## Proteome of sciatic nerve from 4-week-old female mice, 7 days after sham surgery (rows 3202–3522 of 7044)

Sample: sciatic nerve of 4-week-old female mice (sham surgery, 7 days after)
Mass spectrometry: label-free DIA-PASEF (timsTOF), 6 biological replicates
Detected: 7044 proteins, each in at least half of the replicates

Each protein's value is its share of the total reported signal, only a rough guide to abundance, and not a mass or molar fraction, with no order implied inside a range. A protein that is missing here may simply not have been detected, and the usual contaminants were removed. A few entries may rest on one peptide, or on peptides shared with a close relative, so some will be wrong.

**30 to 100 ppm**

| gene name | name |
| --- | --- |
| A1bg | Alpha-1B-glycoprotein |
| Abhd10 | Palmitoyl-protein thioesterase ABHD10, mitochondrial |
| Acot11 | Acyl-coenzyme A thioesterase 11 |
| Acox3 | Peroxisomal acyl-coenzyme A oxidase 3 |
| Acsl4 | Long-chain-fatty-acid--CoA ligase 4 |
| Afap1l2 | Actin filament-associated protein 1-like 2 |
| Aifm2 | Ferroptosis suppressor protein 1 |
| Akt2 | RAC-beta serine/threonine-protein kinase |
| Ampd1 | AMP deaminase 1 |
| Arfgap3 | ADP-ribosylation factor GTPase-activating protein 3 |
| Arhgef12 | Rho guanine nucleotide exchange factor 12 |
| As3mt | Arsenite methyltransferase |
| Aspscr1 | Tether containing UBX domain for GLUT4 |
| Bcap29 | B-cell receptor-associated protein 29 |
| C8g | Complement component C8 gamma chain |
| Card19 | Caspase recruitment domain-containing protein 19 |
| Ccdc124 | Coiled-coil domain-containing protein 124 |
| Ccdc9 | Coiled-coil domain-containing protein 9 |
| Cdc42bpa | Serine/threonine-protein kinase MRCK alpha |
| Cers4 | Ceramide synthase 4 |
| Cfap36 | Cilia- and flagella-associated protein 36 |
| Cfap410 | Cilia- and flagella-associated protein 410 |
| Cfp | Properdin |
| Chid1 | Chitinase domain-containing protein 1 |
| Chmp5 | Charged multivesicular body protein 5 |
| Chst2 | Carbohydrate sulfotransferase 2 |
| Clip1 | CAP-Gly domain-containing linker protein 1 |
| Cox7a2 | Cytochrome c oxidase subunit 7A2, mitochondrial |
| Cyfip2 | Cytoplasmic FMR1-interacting protein 2 |
| Cyp39a1 | 24-hydroxycholesterol 7-alpha-hydroxylase |
| Ddx18 | ATP-dependent RNA helicase DDX18 |
| Ddx42 | ATP-dependent RNA helicase DDX42 |
| Dennd10 | DENN domain-containing protein 10 |
| Dnaja4 | DnaJ homolog subfamily A member 4 |
| Drg1 | Developmentally-regulated GTP-binding protein 1 |
| Edc4 | Enhancer of mRNA-decapping protein 4 |
| Eef1akmt2 | EEF1A lysine methyltransferase 2 |
| Eefsec | Selenocysteine-specific elongation factor |
| Eif2b5 | Translation initiation factor eIF2B subunit epsilon |
| Eml4 | Echinoderm microtubule-associated protein-like 4 |
| Entpd5 | Ectonucleoside triphosphate diphosphohydrolase 5 |
| Ergic3 | Endoplasmic reticulum-Golgi intermediate compartment protein 3 |
| Ero1a | ERO1-like protein alpha |
| Fads2 | Acyl-CoA 6-desaturase |
| Fam76b | Protein FAM76B |
| Far1 | Fatty acyl-CoA reductase 1 |
| Fdx1 | Adrenodoxin, mitochondrial |
| Fxyd2 | Sodium/potassium-transporting ATPase subunit gamma |
| Gale | UDP-glucose 4-epimerase |
| Gan | Gigaxonin |
| Gnaz | Guanine nucleotide-binding protein G(z) subunit alpha |
| Gng12 | Guanine nucleotide-binding protein G(I)/G(S)/G(O) subunit gamma-12 |
| Golim4 | Golgi integral membrane protein 4 |
| Gsdmd | Gasdermin-D |
| Hip1 | Huntingtin-interacting protein 1 |
| Hk2 | Hexokinase-2 |
| Hpcal4/Vsnl1 | Hippocalcin-like protein 4 |
| Hsdl1 | Inactive hydroxysteroid dehydrogenase-like protein 1 |
| Ift22 | Intraflagellar transport protein 22 homolog |
| Igfbp6 | Insulin-like growth factor-binding protein 6 |
| Ilvbl | 2-hydroxyacyl-CoA lyase 2 |
| Iqsec1 | IQ motif and SEC7 domain-containing protein 1 |
| Isca2 | Iron-sulfur cluster assembly 2 homolog, mitochondrial |
| Itga5 | Integrin alpha-5 |
| Kif3a | Kinesin-like protein KIF3A |
| Kifbp | KIF-binding protein |
| Kpna6 | Importin subunit alpha-7 |
| Krtcap2 | Dolichyl-diphosphooligosaccharide--protein glycosyltransferase subunit KCP2 |
| Macrod1 | ADP-ribose glycohydrolase MACROD1 |
| Map2 | Microtubule-associated protein 2 |
| Micos10 | MICOS complex subunit Mic10 |
| Mindy1 | Ubiquitin carboxyl-terminal hydrolase MINDY-1 |
| Mindy2 | Ubiquitin carboxyl-terminal hydrolase MINDY-2 |
| Mrpl15 | Large ribosomal subunit protein uL15m |
| Mrrf | Ribosome-recycling factor, mitochondrial |
| Msln | Mesothelin |
| Mtor | Serine/threonine-protein kinase mTOR |
| Mustn1 | Musculoskeletal embryonic nuclear protein 1 |
| Mxra8 | Matrix remodeling-associated protein 8 |
| Mypn/Palld | Myopalladin |
| Nek1 | Serine/threonine-protein kinase Nek1 |
| Nf1 | Neurofibromin |
| Nfib | Nuclear factor 1 B-type |
| Nfs1 | Cysteine desulfurase |
| Npl | N-acetylneuraminate lyase |
| Nr3c1 | Glucocorticoid receptor |
| Ntm | Neurotrimin |
| Nup107 | Nuclear pore complex protein Nup107 |
| Nxn | Nucleoredoxin |
| Osbpl9 | Oxysterol-binding protein-related protein 9 |
| Pals1 | Protein PALS1 |
| Pds5b | Sister chromatid cohesion protein PDS5 homolog B |
| Pex14 | Peroxisomal membrane protein PEX14 |
| Pex19 | Peroxisomal biogenesis factor 19 |
| Plbd1 | Phospholipase B-like 1 |
| Pltp | Phospholipid transfer protein |
| Polr2a | DNA-directed RNA polymerase II subunit RPB1 |
| Ppp2r2d | Serine/threonine-protein phosphatase 2A 55 kDa regulatory subunit B delta isoform |
| Ptges | Prostaglandin E synthase |
| Ptges2 | Prostaglandin E synthase 2 |
| Rab11fip5 | Rab11 family-interacting protein 5 |
| Rabgap1 | Rab GTPase-activating protein 1 |
| Rac2 | Ras-related C3 botulinum toxin substrate 2 |
| Ranbp2 | E3 SUMO-protein ligase RanBP2 |
| Rasa3 | Ras GTPase-activating protein 3 |
| Rassf2 | Ras association domain-containing protein 2 |
| Rela | Transcription factor p65 |
| Rnf14 | E3 ubiquitin-protein ligase RNF14 |
| Scara5 | Scavenger receptor class A member 5 |
| Sec23b | Protein transport protein Sec23B |
| Sf3b4 | Splicing factor 3B subunit 4 |
| Slc12a1/Slc12a2 | Solute carrier family 12 member 1 |
| Snap29 | Synaptosomal-associated protein 29 |
| Soga3 |  |
| Stk10 | Serine/threonine-protein kinase 10 |
| Stx16 | Syntaxin-16 |
| Stx6 | Syntaxin-6 |
| Supt5h | Transcription elongation factor SPT5 |
| Syngr3 | Synaptogyrin-3 |
| Tapbp | Tapasin |
| Tbk1 | Serine/threonine-protein kinase TBK1 |
| Timm10 | Mitochondrial import inner membrane translocase subunit Tim10 |
| Timm13 | Mitochondrial import inner membrane translocase subunit Tim13 |
| Tle1/Tle3/Tle4 | Transducin-like enhancer protein 1 |
| Tmco1 | Calcium load-activated calcium channel |
| Tmem106b | Transmembrane protein 106B |
| Tmem214 | Transmembrane protein 214 |
| Tmem87a | Transmembrane protein 87A |
| Tnpo2 | Transportin-2 |
| Tradd | Tumor necrosis factor receptor type 1-associated DEATH domain protein |
| Txndc9 | Thioredoxin domain-containing protein 9 |
| Ube2d3 | Ubiquitin-conjugating enzyme E2 D3 |
| Vamp7 | Vesicle-associated membrane protein 7 |
| Vps11 | Vacuolar protein sorting-associated protein 11 homolog |
| Vps33b | Vacuolar protein sorting-associated protein 33B |
| Washc2 | WASH complex subunit 2 |
| Wfs1 | Wolframin |

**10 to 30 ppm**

| symbol | protein |
| --- | --- |
| Abca5 | Cholesterol transporter ABCA5 |
| Abcb7 | Iron-sulfur clusters transporter ABCB7, mitochondrial |
| Acsl6 | Long-chain-fatty-acid--CoA ligase 6 |
| Actn3 | Alpha-actinin-3 |
| Ak5 | Adenylate kinase isoenzyme 5 |
| Aldh16a1 | Aldehyde dehydrogenase family 16 member A1 |
| Apip | Methylthioribulose-1-phosphate dehydratase |
| Appl2 | DCC-interacting protein 13-beta |
| Asns | Asparagine synthetase [glutamine-hydrolyzing] |
| Atp9a | Probable phospholipid-transporting ATPase IIA |
| Atxn2 | Ataxin-2 |
| Atxn7l3b | Ataxin-7-like protein 3B |
| Aup1 | Lipid droplet-regulating VLDL assembly factor AUP1 |
| B3glct | Beta-1,3-glucosyltransferase |
| Bet1 | BET1 homolog |
| C8a | Complement component C8 alpha chain |
| C8b | Complement component C8 beta chain |
| C9 | Complement component C9 |
| Camk1d | Calcium/calmodulin-dependent protein kinase type 1D |
| Camkk1 | Calcium/calmodulin-dependent protein kinase kinase 1 |
| Cand2 | Cullin-associated NEDD8-dissociated protein 2 |
| Carm1 | Histone-arginine methyltransferase CARM1 |
| Caskin2 | Caskin-2 |
| Cbl | E3 ubiquitin-protein ligase CBL |
| Cbr4 | 3-oxoacyl-[acyl-carrier-protein] reductase |
| Ccar1 | Cell division cycle and apoptosis regulator protein 1 |
| Cdh5 | Cadherin-5 |
| Celf1 | CUGBP Elav-like family member 1 |
| Celsr2 | Cadherin EGF LAG seven-pass G-type receptor 2 |
| Cfap20 | Cilia- and flagella-associated protein 20 |
| Clstn1 | Calsyntenin-1 |
| Cntnap2 | Contactin-associated protein-like 2 |
| Cog4 | Conserved oligomeric Golgi complex subunit 4 |
| Cog7 | Conserved oligomeric Golgi complex subunit 7 |
| Commd2 | COMM domain-containing protein 2 |
| Coq8a | Atypical kinase COQ8A, mitochondrial |
| Cpox | Oxygen-dependent coproporphyrinogen-III oxidase, mitochondrial |
| Crlf3 | Cytokine receptor-like factor 3 |
| Crp | C-reactive protein |
| Csprs/Sp100 | Component of Sp100-rs |
| Ctsl | Procathepsin L |
| Cul4a/Cul4b | Cullin-4A |
| Cybb | NADPH oxidase 2 |
| Cytip/Snx27 | Cytohesin-interacting protein |
| Dap | Death-associated protein 1 |
| Dcaf8 | DDB1- and CUL4-associated factor 8 |
| Derl1 | Derlin-1 |
| Dip2a | Disco-interacting protein 2 homolog A |
| Diras2 | GTP-binding protein Di-Ras2 |
| Dkc1 | H/ACA ribonucleoprotein complex subunit DKC1 |
| Dlgap4 | Disks large-associated protein 4 |
| Dnajb2 | DnaJ homolog subfamily B member 2 |
| Dnajc7 | DnaJ homolog subfamily C member 7 |
| Dpp8 | Dipeptidyl peptidase 8 |
| Dynlt3 | Dynein light chain Tctex-type 3 |
| Ece1 | Endothelin-converting enzyme 1 |
| Echdc2 | Enoyl-CoA hydratase domain-containing protein 2, mitochondrial |
| Eif2b4 | Translation initiation factor eIF2B subunit delta |
| Engase | Cytosolic endo-beta-N-acetylglucosaminidase |
| Epb42 | Protein 4.2 |
| Exoc8 | Exocyst complex component 8 |
| Faf1 | FAS-associated factor 1 |
| Fahd2 |  |
| Fbxo6 | F-box only protein 6 |
| Fer | Tyrosine-protein kinase Fer |
| Fmr1 | Fragile X messenger ribonucleoprotein 1 |
| Folh1/Naalad2 | Glutamate carboxypeptidase 2 |
| Gfer | FAD-linked sulfhydryl oxidase ALR |
| Gga1 | ADP-ribosylation factor-binding protein GGA1 |
| Gk | Glycerol kinase |
| Gpcpd1 | Glycerophosphocholine phosphodiesterase GPCPD1 |
| Grn | Progranulin |
| Gstt3 | Glutathione S-transferase theta-3 |
| Gtpbp1 | GTP-binding protein 1 |
| H2-K1 |  |
| H2-Q8/H2-Q9 | H-2 class I histocompatibility antigen, Q8 alpha chain |
| Herc4 | Probable E3 ubiquitin-protein ligase HERC4 |
| Hook2 | Protein Hook homolog 2 |
| Ifit3 | Interferon-induced protein with tetratricopeptide repeats 3 |
| Ikbkg | NF-kappa-B essential modulator |
| Irgm1 | Immunity-related GTPase family M protein 1 |
| Itgb5 | Integrin beta-5 |
| Jak1 | Tyrosine-protein kinase JAK1 |
| Jpt1 | Jupiter microtubule associated homolog 1 |
| Kcna2 | Potassium voltage-gated channel subfamily A member 2 |
| Kcnab1 | Voltage-gated potassium channel subunit beta-1 |
| Kdm1a | Lysine-specific histone demethylase 1A |
| Kif14/Stard9 | Kinesin-like protein KIF14 |
| Lamtor2 | Ragulator complex protein LAMTOR2 |
| Llgl1 | Lethal(2) giant larvae protein homolog 1 |
| Lmcd1 | LIM and cysteine-rich domains protein 1 |
| Lpcat1 | Lysophosphatidylcholine acyltransferase 1 |
| Lrrfip1/Lrrfip2 | Leucine-rich repeat flightless-interacting protein 1 |
| Mark2 | Serine/threonine-protein kinase MARK2 |
| Mbd2 | Methyl-CpG-binding domain protein 2 |
| Mbl1 | Mannose-binding protein A |
| Mblac2 | Acyl-coenzyme A thioesterase MBLAC2 |
| Mbnl1/Mbnl2 | Muscleblind-like protein 1 |
| Micu1 | Calcium uptake protein 1, mitochondrial |
| Mms19 | MMS19 nucleotide excision repair protein homolog |
| Mospd2 | Motile sperm domain-containing protein 2 |
| Mrpl40 | Large ribosomal subunit protein mL40 |
| Mrpl51 | Large ribosomal subunit protein mL51 |
| Mrpl9 | Large ribosomal subunit protein bL9m |
| Mtmr12 | Myotubularin-related protein 12 |
| Myoc | Myocilin |
| Myorg | Myogenesis-regulating glycosidase |
| Myoz1 | Myozenin-1 |
| Nadk | NAD kinase |
| Ncf1 | Neutrophil cytosol factor 1 |
| Nfic | Nuclear factor 1 C-type |
| Nolc1 | Nucleolar and coiled-body phosphoprotein 1 |
| Nras | GTPase NRas |
| Nrm | Nurim |
| Nubp1 | Cytosolic Fe-S cluster assembly factor NUBP1 |
| Numbl | Numb-like protein |
| Nup155 | Nuclear pore complex protein Nup155 |
| Nup54 | Nuclear pore complex protein Nup54 |
| Oxa1l | Mitochondrial inner membrane protein OXA1L |
| Pcbp4 | Poly(rC)-binding protein 4 |
| Pdp1 | [Pyruvate dehydrogenase [acetyl-transferring]]-phosphatase 1, mitochondrial |
| Pdpk1 | 3-phosphoinositide-dependent protein kinase 1 |
| Pgghg | Protein-glucosylgalactosylhydroxylysine glucosidase |
| Pitpnc1 | Cytoplasmic phosphatidylinositol transfer protein 1 |
| Plpp1 | Phospholipid phosphatase 1 |
| Plvap | Plasmalemma vesicle-associated protein |
| Ppip5k1/Ppip5k2 | Inositol hexakisphosphate and diphosphoinositol-pentakisphosphate kinase 1 |
| Ppip5k2 | Inositol hexakisphosphate and diphosphoinositol-pentakisphosphate kinase 2 |
| Ppm1e | Protein phosphatase 1E |
| Ppp1r9b | Neurabin-2 |
| Ppp2r5c | Serine/threonine-protein phosphatase 2A 56 kDa regulatory subunit gamma isoform |
| Ppp6r3 | Serine/threonine-protein phosphatase 6 regulatory subunit 3 |
| Prkcq | Protein kinase C theta type |
| Prpf4 | U4/U6 small nuclear ribonucleoprotein Prp4 |
| Ptk2 | Focal adhesion kinase 1 |
| Ptpn1 | Tyrosine-protein phosphatase non-receptor type 1 |
| Rab3b | Ras-related protein Rab-3B |
| Rdh14 | Retinol dehydrogenase 14 |
| Reep1 | Receptor expression-enhancing protein 1 |
| Rhot1 | Mitochondrial Rho GTPase 1 |
| Rimoc1 | RAB7A-interacting MON1-CCZ1 complex subunit 1 |
| Scyl1 | N-terminal kinase-like protein |
| Sec14l2 | SEC14-like protein 2 |
| Selenoo | Protein adenylyltransferase SelO, mitochondrial |
| Sephs1 | Selenide, water dikinase 1 |
| Sf3a2 | Splicing factor 3A subunit 2 |
| Shisa4 | Protein shisa-4 |
| Slc25a46 | Mitochondrial outer membrane protein SLC25A46 |
| Slc25a51 | Mitochondrial nicotinamide adenine dinucleotide transporter SLC25A51 |
| Slc6a2 | Sodium-dependent noradrenaline transporter |
| Smarcb1 | SWI/SNF-related matrix-associated actin-dependent regulator of chromatin subfamily B member 1 |
| Smarce1 | SWI/SNF-related matrix-associated actin-dependent regulator of chromatin subfamily E member 1 |
| Snap47 | Synaptosomal-associated protein 47 |
| Sqstm1 | Sequestosome-1 |
| Srgap1/Srgap2 | SLIT-ROBO Rho GTPase-activating protein 1 |
| Syngr1 | Synaptogyrin-1 |
| Synj2bp | Synaptojanin-2-binding protein |
| Synpo | Synaptopodin |
| Tbc1d22a | TBC1 domain family member 22A |
| Tbcc | Tubulin-specific chaperone C |
| Tcerg1 | Transcription elongation regulator 1 |
| Th | Tyrosine 3-monooxygenase |
| Timm29 | Mitochondrial import inner membrane translocase subunit Tim29 |
| Tm9sf1 | Transmembrane 9 superfamily member 1 |
| Tmbim1 | Protein lifeguard 3 |
| Tmem115 | Transmembrane protein 115 |
| Tmem167a | Protein kish-A |
| Tmem201 | Transmembrane protein 201 |
| Tnpo3 | Transportin-3 |
| Tra2a | Transformer-2 protein homolog alpha |
| Trappc2l | Trafficking protein particle complex subunit 2-like protein |
| Trarg1 | Trafficking regulator of GLUT4 1 |
| Tspan6 | Tetraspanin-6 |
| Ubash3b | Ubiquitin-associated and SH3 domain-containing protein B |
| Ube2q1/Ube2q2 | Ubiquitin-conjugating enzyme E2 Q1 |
| Ubqln2 | Ubiquilin-2 |
| Ubxn4 | UBX domain-containing protein 4 |
| Vps33a | Vacuolar protein sorting-associated protein 33A |
| Wdr26 | WD repeat-containing protein 26 |
| Wdr37 | WD repeat-containing protein 37 |
| Yjefn3 | YjeF N-terminal domain-containing protein 3 |
| Zc3h14 | Zinc finger CCCH domain-containing protein 14 |
| Zfr | Zinc finger RNA-binding protein |
| Znf22 | Zinc finger protein 22 |